# lectin-24A – Lectin-24A, Drosophila melanogaster

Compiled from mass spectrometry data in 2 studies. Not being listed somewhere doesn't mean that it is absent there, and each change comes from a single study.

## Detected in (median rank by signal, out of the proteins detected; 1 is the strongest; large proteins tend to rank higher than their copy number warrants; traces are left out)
- larva — no. 310 of 5000 (1 study)
- prepupa — no. 1600 of 6900 (1 study)

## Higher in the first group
- P. entomophila infection (16 h) vs uninfected — dissected guts of adult female Drosophila melanogaster — quantified only in female 16 h infected (n=5)